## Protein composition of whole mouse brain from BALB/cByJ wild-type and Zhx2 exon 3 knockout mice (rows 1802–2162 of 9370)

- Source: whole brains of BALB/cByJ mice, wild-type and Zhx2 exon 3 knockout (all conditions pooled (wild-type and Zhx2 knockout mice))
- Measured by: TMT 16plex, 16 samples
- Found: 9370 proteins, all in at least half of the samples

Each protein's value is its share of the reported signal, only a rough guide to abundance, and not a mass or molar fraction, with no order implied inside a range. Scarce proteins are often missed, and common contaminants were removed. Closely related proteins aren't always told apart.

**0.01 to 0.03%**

| symbol | protein |
| --- | --- |
| Abcb8 | Mitochondrial potassium channel ATP-binding subunit |
| Abhd16a | Phosphatidylserine lipase ABHD16A |
| Abhd6 | Monoacylglycerol lipase ABHD6 |
| Abi1 | Abl interactor 1 |
| Acad8 | Isobutyryl-CoA dehydrogenase, mitochondrial |
| Acot1 | Acyl-coenzyme A thioesterase 1 |
| Acot11 | Acyl-coenzyme A thioesterase 11 |
| Acss2 | Acetyl-coenzyme A synthetase, cytoplasmic |
| Agap3 | Arf-GAP with GTPase, ANK repeat and PH domain-containing protein 3 |
| Agfg1 | Arf-GAP domain and FG repeat-containing protein 1 |
| Aip | AH receptor-interacting protein |
| Akap10 | A-kinase anchor protein 10, mitochondrial |
| Aldh4a1 | Delta-1-pyrroline-5-carboxylate dehydrogenase, mitochondrial |
| Aldh7a1 | Alpha-aminoadipic semialdehyde dehydrogenase |
| Als2 | Alsin |
| Ankrd17 | Ankyrin repeat domain-containing protein 17 |
| Ano10 | Anoctamin-10 |
| Ap3m2 | AP-3 complex subunit mu-2 |
| Api5 | Apoptosis inhibitor 5 |
| Aplp1 | Amyloid beta precursor like protein 1 |
| App | Amyloid-beta precursor protein |
| Arfgap1 | ADP-ribosylation factor GTPase-activating protein 1 |
| Arfgap2 | ADP-ribosylation factor GTPase-activating protein 2 |
| Arl8a | ADP-ribosylation factor-like protein 8A |
| Arl8b | ADP-ribosylation factor-like protein 8B |
| Armc1 | Armadillo repeat-containing protein 1 |
| Armt1 | Damage-control phosphatase ARMT1 |
| Aspscr1 | Tether containing UBX domain for GLUT4 |
| Atcay | Caytaxin |
| Atg7 | Ubiquitin-like modifier-activating enzyme ATG7 |
| Atp13a1 | Endoplasmic reticulum transmembrane helix translocase |
| Atp5mj | ATP synthase F(0) complex subunit j, mitochondrial |
| Atrx | Transcriptional regulator ATRX |
| Bag5 | BAG family molecular chaperone regulator 5 |
| Bcs1l | Mitochondrial chaperone BCS1 |
| Blvra | Biliverdin reductase A |
| Btbd8 | BTB/POZ domain-containing protein 8 |
| Bub3 | Mitotic checkpoint protein BUB3 |
| C2cd2l | Phospholipid transfer protein C2CD2L |
| Cad | Multifunctional protein CAD |
| Cadm3 | Cell adhesion molecule 3 |
| Cadm4 | Cell adhesion molecule 4 |
| Carmil1 | F-actin-uncapping protein LRRC16A |
| Cbr3 | Carbonyl reductase [NADPH] 3 |
| Ccar1 | Cell division cycle and apoptosis regulator protein 1 |
| Ccdc6 | Coiled-coil domain-containing protein 6 |
| Ccdc93 | Coiled-coil domain-containing protein 93 |
| Ccm2 | Cerebral cavernous malformations protein 2 homolog |
| Cdc42ep4 | Cdc42 effector protein 4 |
| Cdc5l | Cell division cycle 5-like protein |
| Cdkl5 | Cyclin-dependent kinase-like 5 |
| Cisd3 | CDGSH iron-sulfur domain-containing protein 3, mitochondrial |
| Clint1 | Clathrin interactor 1 |
| Clstn1 | Calsyntenin-1 |
| Clu | Clusterin |
| Clybl | Citramalyl-CoA lyase, mitochondrial |
| Cmpk1 | UMP-CMP kinase |
| Cmpk2 | UMP-CMP kinase 2, mitochondrial |
| Coq9 | Ubiquinone biosynthesis protein COQ9, mitochondrial |
| Cp | Ceruloplasmin |
| Crbn | Protein cereblon |
| Dcps | m7GpppX diphosphatase |
| Dctn3 | Dynactin subunit 3 |
| Ddhd2 | Triacylglycerol hydrolase DDHD2 |
| Ddx19a | ATP-dependent RNA helicase DDX19A |
| Denr | Density-regulated protein |
| Dgkd | Diacylglycerol kinase delta |
| Dgkz | Diacylglycerol kinase zeta |
| Dlgap2 | Disks large-associated protein 2 |
| Dlgap3 | Disks large-associated protein 3 |
| Dlgap4 | Disks large-associated protein 4 |
| Dnajc3 | DnaJ homolog subfamily C member 3 |
| Dnajc5 | DnaJ homolog subfamily C member 5 |
| Eefsec | Selenocysteine-specific elongation factor |
| Ehbp1 | EH domain-binding protein 1 |
| Eif3g | Eukaryotic translation initiation factor 3 subunit G |
| Eif3i | Eukaryotic translation initiation factor 3 subunit I |
| Eif3j1/Eif3j2 | Eukaryotic translation initiation factor 3 subunit J-A |
| Eif4a2 | Eukaryotic initiation factor 4A-II |
| Eml4 | Echinoderm microtubule-associated protein-like 4 |
| Enpp5 | Ectonucleotide pyrophosphatase/phosphodiesterase family member 5 |
| Epha4 | Ephrin type-A receptor 4 |
| Ephx1 | Epoxide hydrolase 1 |
| Erp29 | Endoplasmic reticulum resident protein 29 |
| Esyt2 | Extended synaptotagmin-2 |
| Exoc3 | Exocyst complex component 3 |
| Faah | Fatty-acid amide hydrolase 1 |
| Fahd1 | Oxaloacetate tautomerase FAHD1, mitochondrial |
| Fam114a2 | Protein FAM114A2 |
| Fam91a1 | Protein FAM91A1 |
| Fkbp8 | Peptidyl-prolyl cis-trans isomerase FKBP8 |
| Fmr1 | Fragile X messenger ribonucleoprotein 1 |
| Fus | RNA-binding protein FUS |
| Gas7 | Growth arrest-specific protein 7 |
| Gmfb | Glia maturation factor beta |
| Gng13 | Guanine nucleotide-binding protein G(I)/G(S)/G(O) subunit gamma-13 |
| Gpc1 | Glypican-1 |
| Gpcpd1 | Glycerophosphocholine phosphodiesterase GPCPD1 |
| Gpsm1 | G-protein-signaling modulator 1 |
| Grin2a | Glutamate receptor ionotropic, NMDA 2A |
| Grpel1 | GrpE protein homolog 1, mitochondrial |
| Gsk3b | Glycogen synthase kinase-3 beta |
| Gstk1 | Glutathione S-transferase kappa 1 |
| Gsto1 | Glutathione S-transferase omega-1 |
| Hdac2 | Histone deacetylase 2 |
| Hdac5 | Histone deacetylase 5 |
| Hdhd5 | Haloacid dehalogenase-like hydrolase domain-containing 5 |
| Heatr5b | HEAT repeat-containing protein 5B |
| Hmgcl | Hydroxymethylglutaryl-CoA lyase, mitochondrial |
| Hnrnpf | Heterogeneous nuclear ribonucleoprotein F |
| Hras | GTPase HRas |
| Hspa12b | Heat shock 70 kDa protein 12B |
| Htatsf1 | 17S U2 SnRNP complex component HTATSF1 |
| Icam5 | Intercellular adhesion molecule 5 |
| Idi1 | Isopentenyl-diphosphate Delta-isomerase 1 |
| Ik | Protein Red |
| Ilk | Scaffold protein ILK |
| Iqgap2 | Ras GTPase-activating-like protein IQGAP2 |
| Iqsec3 | IQ motif and SEC7 domain-containing protein 3 |
| Itpka | Inositol-trisphosphate 3-kinase A |
| Kcnma1 | Calcium-activated potassium channel subunit alpha-1 |
| Kiaa1549 | UPF0606 protein KIAA1549 |
| Kifbp | KIF-binding protein |
| L2hgdh | L-2-hydroxyglutarate dehydrogenase, mitochondrial |
| Lama1 | Laminin subunit alpha-1 |
| Lars2 | Probable leucine--tRNA ligase, mitochondrial |
| Lnpep | Leucyl-cystinyl aminopeptidase |
| Lrba | Lipopolysaccharide-responsive and beige-like anchor protein |
| Lrrc8a | Volume-regulated anion channel subunit LRRC8A |
| Luc7l3 | Luc7-like protein 3 |
| Maged1 | Melanoma-associated antigen D1 |
| Magi3 | Membrane-associated guanylate kinase, WW and PDZ domain-containing protein 3 |
| Map2k2 | Dual specificity mitogen-activated protein kinase kinase 2 |
| Map3k5 | Mitogen-activated protein kinase kinase kinase 5 |
| Mark2 | Serine/threonine-protein kinase MARK2 |
| Mat2a | S-adenosylmethionine synthase isoform type-2 |
| Mcts1 | Malignant T-cell-amplified sequence 1 |
| Mff | Mitochondrial fission factor |
| Micos13 | MICOS complex subunit MIC13 |
| Mog | Myelin-oligodendrocyte glycoprotein |
| Mogs | Mannosyl-oligosaccharide glucosidase |
| Mpst | 3-mercaptopyruvate sulfurtransferase |
| Mrps28 | Small ribosomal subunit protein bS1m |
| Mta2 | Metastasis-associated protein MTA2 |
| Mtch1 | Mitochondrial carrier homolog 1 |
| Mtfr1l | Mitochondrial fission regulator 1-like |
| Mybbp1a | Myb-binding protein 1A |
| Myh4 | Myosin-4 |
| Myo9a | Unconventional myosin-IXa |
| Naa35 | N-alpha-acetyltransferase 35, NatC auxiliary subunit |
| Nap1l5 | Nucleosome assembly protein 1-like 5 |
| Nceh1 | Neutral cholesterol ester hydrolase 1 |
| Ndufb9 | NADH dehydrogenase [ubiquinone] 1 beta subcomplex subunit 9 |
| Ndufs6 | NADH dehydrogenase [ubiquinone] iron-sulfur protein 6, mitochondrial |
| Nid1 | Nidogen-1 |
| Nln | Neurolysin, mitochondrial |
| Nptx1 | Neuronal pentraxin-1 |
| Nsun2 | RNA cytosine C(5)-methyltransferase NSUN2 |
| Nt5c3a | Cytosolic 5'-nucleotidase 3A |
| Ntrk2 | BDNF/NT-3 growth factors receptor |
| Nup155 | Nuclear pore complex protein Nup155 |
| Ocrl | Inositol polyphosphate 5-phosphatase OCRL |
| Oscp1 | Protein OSCP1 |
| Pbdc1 | Protein PBDC1 |
| Pde6d | Retinal rod rhodopsin-sensitive cGMP 3',5'-cyclic phosphodiesterase subunit delta |
| Pdpk1 | 3-phosphoinositide-dependent protein kinase 1 |
| Pdpr | Pyruvate dehydrogenase phosphatase regulatory subunit, mitochondrial |
| Pepd | Xaa-Pro dipeptidase |
| Pgm3 | Phosphoacetylglucosamine mutase |
| Pgp | Glycerol-3-phosphate phosphatase |
| Phactr1 | Phosphatase and actin regulator 1 |
| Pikfyve | 1-phosphatidylinositol 3-phosphate 5-kinase |
| Pin1 | Peptidyl-prolyl cis-trans isomerase NIMA-interacting 1 |
| Plxnd1 | Plexin-D1 |
| Polr2b | DNA-directed RNA polymerase II subunit RPB2 |
| Ppip5k1 | Inositol hexakisphosphate and diphosphoinositol-pentakisphosphate kinase 1 |
| Ppp1r12b | Protein phosphatase 1 regulatory subunit 12B |
| Ppp1r21 | Protein phosphatase 1 regulatory subunit 21 |
| Ppt1 | Palmitoyl-protein thioesterase 1 |
| Prickle2 | Prickle-like protein 2 |
| Prkaca | cAMP-dependent protein kinase catalytic subunit alpha |
| Prp4k | Serine/threonine-protein kinase PRP4 homolog |
| Prpf3 | U4/U6 small nuclear ribonucleoprotein Prp3 |
| Prrc2a | Protein PRRC2A |
| Prxl2b | Prostamide/prostaglandin F synthase |
| Psd | PH and SEC7 domain-containing protein 1 |
| Psma2 | Proteasome subunit alpha type-2 |
| Psma3 | Proteasome subunit alpha type-3 |
| Psma7 | Proteasome subunit alpha type-7 |
| Ptges2 | Prostaglandin E synthase 2 |
| Ptgr2 | Prostaglandin reductase 2 |
| Pycr2 | Pyrroline-5-carboxylate reductase 2 |
| Qars1 | Glutamine--tRNA ligase |
| Qki | KH domain-containing RNA-binding protein QKI |
| Rab1b | Ras-related protein Rab-1B |
| Rab4b | Ras-related protein Rab-4B |
| Rab8a | Ras-related protein Rab-8A |
| Ralgapa1 | Ral GTPase-activating protein subunit alpha-1 |
| Ralgapb | Ral GTPase-activating protein subunit beta |
| Ran/Rasl2-9 | GTP-binding nuclear protein Ran |
| Rangap1 | Ran GTPase-activating protein 1 |
| Rap1gap2 | Rap1 GTPase-activating protein 2 |
| Rbfox3 | RNA binding protein fox-1 homolog 3 |
| Rnf40 | E3 ubiquitin-protein ligase BRE1B |
| Rock1 | Rho-associated protein kinase 1 |
| Rpl12 | Large ribosomal subunit protein uL11 |
| Rpl19 | Large ribosomal subunit protein eL19 |
| Rpl24 | Large ribosomal subunit protein eL24 |
| Rpl26 | Large ribosomal subunit protein uL24 |
| Rpl36 | Large ribosomal subunit protein eL36 |
| Rpl7a | Large ribosomal subunit protein eL8 |
| Rps15a | Small ribosomal subunit protein uS8 |
| S100a1 | Protein S100-A1 |
| Sccpdh | Saccharopine dehydrogenase-like oxidoreductase |
| Scyl2 | SCY1-like protein 2 |
| Sec16a | Protein transport protein Sec16A |
| Serpinb1a | Leukocyte elastase inhibitor A |
| Serpine2 | Glia-derived nexin |
| Sgsm1 | Small G protein signaling modulator 1 |
| Sh3gl3 | Endophilin-A3 |
| Shmt2 | Serine hydroxymethyltransferase, mitochondrial |
| Slc25a20 | Mitochondrial carnitine/acylcarnitine carrier protein |
| Slc25a46 | Mitochondrial outer membrane protein SLC25A46 |
| Smcr8 | Guanine nucleotide exchange protein SMCR8 |
| Sorcs2 | VPS10 domain-containing receptor SorCS2 |
| Sord | Sorbitol dehydrogenase |
| Spire1 | Protein spire homolog 1 |
| Src | Proto-oncogene tyrosine-protein kinase Src |
| Srpk2 | SRSF protein kinase 2 |
| Srsf6 | Serine/arginine-rich splicing factor 6 |
| Ston2 | Stonin-2 |
| Strip1 | Striatin-interacting protein 1 |
| Strn3 | Striatin-3 |
| Tagln | Transgelin |
| Tanc1 | Protein TANC1 |
| Tbc1d5 | TBC1 domain family member 5 |
| Tecpr1 | Tectonin beta-propeller repeat-containing protein 1 |
| Tenm2 | Teneurin-2 |
| Tex2 | Testis-expressed protein 2 |
| Tfam | Transcription factor A, mitochondrial |
| Thy1 | Thy-1 membrane glycoprotein |
| Timm10 | Mitochondrial import inner membrane translocase subunit Tim10 |
| Timm50 | Mitochondrial import inner membrane translocase subunit TIM50 |
| Tmed10 | Transmembrane emp24 domain-containing protein 10 |
| Tnik | Traf2 and NCK-interacting protein kinase |
| Tollip | Toll-interacting protein |
| Tomm5 | Mitochondrial import receptor subunit TOM5 homolog |
| Tp53bp1 | TP53-binding protein 1 |
| Tpd52l2 | Tumor protein D54 |
| Tpmt | Thiopurine S-methyltransferase |
| Trim9 | E3 ubiquitin-protein ligase TRIM9 |
| Ttc39c | Tetratricopeptide repeat protein 39C |
| Txn | Thioredoxin |
| Uap1l1 | UDP-N-acetylhexosamine pyrophosphorylase-like protein 1 |
| Uba3 | NEDD8-activating enzyme E1 catalytic subunit |
| Ube2i | SUMO-conjugating enzyme UBC9 |
| Ube3c | Ubiquitin-protein ligase E3C |
| Unc13c | Protein unc-13 homolog C |
| Usp47 | Ubiquitin carboxyl-terminal hydrolase 47 |
| Vac14 | Protein VAC14 homolog |
| Vcan | Versican core protein |
| Vps36 | Vacuolar protein-sorting-associated protein 36 |
| Vta1 | Vacuolar protein sorting-associated protein VTA1 homolog |
| Washc5 | WASH complex subunit 5 |
| Wnk1 | Serine/threonine-protein kinase WNK1 |

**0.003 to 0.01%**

| gene | name |
| --- | --- |
| Abhd10 | Palmitoyl-protein thioesterase ABHD10, mitochondrial |
| Acadsb | Short/branched chain specific acyl-CoA dehydrogenase, mitochondrial |
| Acap2 | Arf-GAP with coiled-coil, ANK repeat and PH domain-containing protein 2 |
| Acbd6 | Acyl-CoA-binding domain-containing protein 6 |
| Adcy1 | Adenylate cyclase type 1 |
| Aimp1 | Aminoacyl tRNA synthase complex-interacting multifunctional protein 1 |
| Ampd3 | AMP deaminase 3 |
| Apex1 | DNA repair nuclease/redox regulator APEX1 |
| Atl3 | Atlastin-3 |
| Bclaf1 | Bcl-2-associated transcription factor 1 |
| Bpgm | Bisphosphoglycerate mutase |
| Cadm1 | Cell adhesion molecule 1 |
| Cbx5 | Chromobox protein homolog 5 |
| Ckm | Creatine kinase M-type |
| Clptm1 | Putative lipid scramblase CLPTM1 |
| Coro2a | Coronin-2A |
| Cryab | Alpha-crystallin B chain |
| D2hgdh | D-2-hydroxyglutarate dehydrogenase, mitochondrial |
| Dctn4 | Dynactin subunit 4 |
| Dtymk | Thymidylate kinase |
| Eif2a | Eukaryotic translation initiation factor 2A |
| Elavl1 | ELAV-like protein 1 |
| Eloc | Elongin-C |
| Fkbp3 | Peptidyl-prolyl cis-trans isomerase FKBP3 |
| Fsd1 | Fibronectin type III and SPRY domain-containing protein 1 |
| Gja1 | Gap junction alpha-1 protein |
| Gmpr | GMP reductase 1 |
| Gstm2 | Glutathione S-transferase Mu 2 |
| Gucy1a1 | Guanylate cyclase soluble subunit alpha-1 |
| Hnrnph2 | Heterogeneous nuclear ribonucleoprotein H2 |
| Ica1 | Islet cell autoantigen 1 |
| Itm2b | Integral membrane protein 2B |
| Katnb1 | Katanin p80 WD40 repeat-containing subunit B1 |
| Khdrbs3 | KH domain-containing, RNA-binding, signal transduction-associated protein 3 |
| Kpna1 | Importin subunit alpha-5 |
| Limk1 | LIM domain kinase 1 |
| Lmtk2 | Serine/threonine-protein kinase LMTK2 |
| Lnpk | Endoplasmic reticulum junction formation protein lunapark |
| Lrrc40 | Leucine-rich repeat-containing protein 40 |
| Lrsam1 | E3 ubiquitin-protein ligase LRSAM1 |
| Lzts3 | Leucine zipper putative tumor suppressor 3 |
| Magoh/Magohb | Protein mago nashi homolog |
| Map2k6 | Dual specificity mitogen-activated protein kinase kinase 6 |
| Map3k4 | Mitogen-activated protein kinase kinase kinase 4 |
| Mecr | Enoyl-[acyl-carrier-protein] reductase, mitochondrial |
| Mylk | Myosin light chain kinase, smooth muscle |
| Naxd | ATP-dependent (S)-NAD(P)H-hydrate dehydratase |
| Ndufa6 | NADH dehydrogenase [ubiquinone] 1 alpha subcomplex subunit 6 |
| Neo1 | Neogenin |
| Nop56 | Nucleolar protein 56 |
| Nrxn2 | Neurexin-2 |
| Nup50 | Nuclear pore complex protein Nup50 |
| Pdxp | Chronophin |
| Pitpnb | Phosphatidylinositol transfer protein beta isoform |
| Plekha6 | Pleckstrin homology domain-containing family A member 6 |
| Pls1 | Plastin-1 |
| Plxna2 | Plexin-A2 |
| Poglut1 | Protein O-glucosyltransferase 1 |
| Ppp2r5e | Serine/threonine-protein phosphatase 2A 56 kDa regulatory subunit epsilon isoform |
| Prmt1 | Protein arginine N-methyltransferase 1 |
| Prmt5 | Protein arginine N-methyltransferase 5 |
| Ptpn5 | Tyrosine-protein phosphatase non-receptor type 5 |
| Rabgef1 | Rab5 GDP/GTP exchange factor |
| Rhob | Rho-related GTP-binding protein RhoB |
| Rictor | Rapamycin-insensitive companion of mTOR |
| Rps16 | Small ribosomal subunit protein uS9 |
| Rps6ka2 | Ribosomal protein S6 kinase alpha-2 |
| RtcA | RNA 3'-terminal phosphate cyclase |
| Sbf2 | Myotubularin-related protein 13 |
| Scamp1 | Secretory carrier-associated membrane protein 1 |
| Scn1b | Sodium channel regulatory subunit beta-1 |
| Sema7a | Semaphorin-7A |
| Sfxn5 | Sideroflexin-5 |
| Slc17a6 | Vesicular glutamate transporter 2 |
| Slc44a2 | Choline transporter-like protein 2 |
| Slc4a3 | Anion exchange protein 3 |
| Sltm | SAFB-like transcription modulator |
| Snap29 | Synaptosomal-associated protein 29 |
| Son | Protein SON |
| Srsf10 | Serine/arginine-rich splicing factor 10 |
| Stau2 | Double-stranded RNA-binding protein Staufen homolog 2 |
| Sub1 | Activated RNA polymerase II transcriptional coactivator p15 |
| Sugt1 | Protein SGT1 homolog |
| Supt6h | Transcription elongation factor SPT6 |
| Taok1 | Serine/threonine-protein kinase TAO1 |
| Tax1bp1 | Tax1-binding protein 1 homolog |
| Tm9sf3 | Transmembrane 9 superfamily member 3 |
| Tmem43 | Transmembrane protein 43 |
| Tmx4 | Thioredoxin-related transmembrane protein 4 |
| Tsg101 | Tumor susceptibility gene 101 protein |
| Ttll12 | Tubulin--tyrosine ligase-like protein 12 |
| Txnrd2 | Thioredoxin reductase 2, mitochondrial |
| Uap1 | UDP-N-acetylhexosamine pyrophosphorylase |
| Vps28 | Vacuolar protein sorting-associated protein 28 homolog |
| Wbp2 | WW domain-binding protein 2 |
| Znfx1 | NFX1-type zinc finger-containing protein 1 |